# D14 (Strigolactone esterase D14) in Arabidopsis thaliana

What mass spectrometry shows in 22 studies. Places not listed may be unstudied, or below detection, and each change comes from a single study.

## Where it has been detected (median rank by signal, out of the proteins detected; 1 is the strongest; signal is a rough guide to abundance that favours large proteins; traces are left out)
root | rank 2200 of 4800 (5 studies, 1500 to 2700)
leaf | rank 1800 of 3000 (2 studies, 1500 to 2100)
shoot | rank 2600 of 6000 (3 studies, 2500 to 3000)
whole plant | rank 2500 of 4900 (3 studies, 2300 to 3600)
leaf epidermis | rank 2300 of 3700 (1 study)
seedling | rank 3000 of 5200 (8 studies, middle half 2300 to 3500)
cell suspension culture | rank 3100 of 4800 (1 study)

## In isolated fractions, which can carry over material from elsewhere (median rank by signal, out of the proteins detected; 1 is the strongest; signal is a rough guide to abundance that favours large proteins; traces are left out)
cell suspension culture, soluble fraction | rank 1500 of 6000 (1 study)

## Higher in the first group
heterozygous uS10c deletion vs wild type [3-day-old Arabidopsis thaliana seedlings]: 2.1x (n=3)
light-grown vs dark-grown [Arabidopsis thaliana cell suspension cultures]: 1.7x (n=4)
carbon starvation vs control with carbon [Arabidopsis thaliana Col-0 plants]: 3x (n=4)
carbon starvation vs control with carbon, in atg5 knockout [Arabidopsis thaliana plants]: 2.7x (n=4)
carbon starvation vs control with carbon, in atg7 knockout [Arabidopsis thaliana plants]: 2.1x (n=4)
carbon starvation vs control with carbon, in atg8 nine-gene mutant [Arabidopsis thaliana plants]: 1.9x (n=4)

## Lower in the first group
nitrogen starvation vs control with nitrogen, in atg5 knockout [Arabidopsis thaliana plants]: 1.8x (n=4)
nitrogen starvation vs control with nitrogen, in atg7 knockout [Arabidopsis thaliana plants]: 1.5x (n=4)
nitrogen starvation vs control with nitrogen, in atg8 nine-gene mutant [Arabidopsis thaliana plants]: 1.6x (n=4)

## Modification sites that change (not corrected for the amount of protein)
K217 ubiquitination (K-ε-GG) (Q9SQR3): dexamethasone (10 µM, 6 h, VND7 induction) vs mock, in VND7-VP16-GR line [10-day-old Arabidopsis thaliana seedlings]: 1.9x lower (n=4)